**Gas2 Growth arrest-specific protein 2 in Rattus norvegicus [G3V857]**

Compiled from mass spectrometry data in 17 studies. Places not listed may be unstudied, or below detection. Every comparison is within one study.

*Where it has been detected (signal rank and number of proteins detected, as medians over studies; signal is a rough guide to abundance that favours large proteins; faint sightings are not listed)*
  liver; #1100 of 3600 (8 studies, middle half 1100 to 1400)
  primary hepatocytes; #1100 of 2200 (1 study)
  bone marrow mesenchymal stromal cells; #2600 of 7300 (1 study)
  kidney; #3200 of 7300 (3 studies, 2700 to 3500)
  kidney tubules; #2900 of 5900 (1 study)
  spinal cord; #3600 of 6700 (2 studies, 2800 to 4300)
  trigeminal ganglion; #3200 of 4800 (1 study)

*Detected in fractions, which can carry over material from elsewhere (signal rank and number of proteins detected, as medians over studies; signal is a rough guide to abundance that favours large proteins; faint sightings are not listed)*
  liver, microsomes; #1400 of 5400 (1 study)

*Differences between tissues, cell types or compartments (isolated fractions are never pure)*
  Rattus norvegicus | brain vs liver | quantified only in liver (n=3)
  Rattus norvegicus | kidney vs liver | 1.9-fold lower (n=3)
  Rattus norvegicus | tubules vs glomeruli, after ex vivo perifusion | 4.4-fold higher (n=3)
  Rattus norvegicus | testis vs kidney | quantified only in kidney (n=4)
  Rattus norvegicus | testis vs liver | quantified only in liver (n=3)